== Band 4.1-like protein 4A (Epb41l4a), Mus musculus ==

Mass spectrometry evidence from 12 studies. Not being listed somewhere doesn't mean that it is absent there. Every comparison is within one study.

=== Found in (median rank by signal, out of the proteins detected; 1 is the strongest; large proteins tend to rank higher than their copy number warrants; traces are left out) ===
• cortical neurons; no. 3500 of 8600 (1 study)
• hippocampal neurons; no. 4800 of 7300 (2 studies, 4300 to 5400)
• primary neurons; no. 6000 of 9200 (1 study)
• brain; no. 6100 of 9400 (1 study)

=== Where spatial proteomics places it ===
• plasma membrane (UniProt gives cytoplasm and cytoskeleton); E14TG2a cells

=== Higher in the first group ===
• Foxn1 overexpression vs GFP control, both in hypoxia, in cultured mouse keratinocytes co-cultured with dermal fibroblasts: 1.8x

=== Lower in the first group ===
• wild-type C. rodentium-attached cells (6 dpi) vs uninfected, in EpCAM+ colonic epithelial cells sorted from distal colon of C57BL/6 mice: 1.4x (n=3)
• CRM12 C. rodentium-attached cells (6 dpi) vs uninfected, in EpCAM+ colonic epithelial cells sorted from distal colon of C57BL/6 mice: 1.3x (n=3)
• osmotic stress (sucrose 450 mosm/L, 24 h) vs control medium, both Bpgm knockdown, in mouse embryonic fibroblast (MEF) cells: 3x (n=5)

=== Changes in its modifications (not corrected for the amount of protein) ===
• S314 phosphorylation (P52963): TrkC D240A;D242A knock-in vs wild type, in cortex of 4-6 week-old mice: 1.4x higher (n=4)
• S389 phosphorylation (P52963): Fgfr2 lacking exon 18 overexpression vs GFP, in mouse NMuMG mammary epithelial cells stably expressing the indicated construct: 1.5x lower (n=4)
• S389 phosphorylation (P52963): Fgfr2 lacking exon 18 vs full-length Fgfr2, in mouse NMuMG mammary epithelial cells stably expressing the indicated construct: 1.6x lower (n=4)
• S389 phosphorylation (P52963): Fgfr2 lacking exon 18 fused to Bicc1 vs full-length Fgfr2 fused to Bicc1, in mouse NMuMG mammary epithelial cells stably expressing the indicated construct: 1.6x lower (n=3)
• S445 phosphorylation (P52963): etoposide (0.5 µM, 4 h) vs untreated, in mouse embryonic stem cells grown in SILAC medium: 2.2x higher (n=2)
• S543 phosphorylation (P52963): TrkC D240A;D242A knock-in vs wild type, in hippocampus of 4-week-old mice: 1.4x lower (n=4)